## BT_1456 Thioredoxin (TRX) in Bacteroides thetaiotaomicron

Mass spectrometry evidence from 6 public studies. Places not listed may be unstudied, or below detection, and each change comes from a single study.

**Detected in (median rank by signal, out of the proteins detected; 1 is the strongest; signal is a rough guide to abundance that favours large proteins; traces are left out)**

• cultured cells	#570 of 1900 (4 studies, 450 to 1100)
• cultured cells (Bacteroides thetaiotaomicron with Agathobacter rectalis)	#720 of 2000 (1 study)

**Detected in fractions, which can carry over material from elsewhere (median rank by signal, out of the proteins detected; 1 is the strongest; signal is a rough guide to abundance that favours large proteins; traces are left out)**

• cultured cells, membranes	#810 of 3200 (1 study)

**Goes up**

• glucose-6-phosphate dehydrogenase (BT1221) deletion vs wild type, in outer membrane vesicles from cultures of Bacteroides thetaiotaomicron VPI-5482: 3.2× (n=5)
• rokA (glucokinase) deletion vs wild type, in whole cells of Bacteroides thetaiotaomicron VPI-5482: 2.1× (n=5)
• rokA deletion in ppGpp0 background vs ppGpp0 alone, in whole cells of Bacteroides thetaiotaomicron VPI-5482: 1.9× (n=6)

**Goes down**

• egg-white protein vs glucose as sole carbon source, in Bacteroides thetaiotaomicron VPI-5482 cultures in minimal medium: 2.1× (n=3)
• mucin vs glucose as sole carbon source, in Bacteroides thetaiotaomicron VPI-5482 cultures in minimal medium: 2.5× (n=3)
• soy protein vs glucose as sole carbon source, in Bacteroides thetaiotaomicron VPI-5482 cultures in minimal medium: 2.7× (n=3)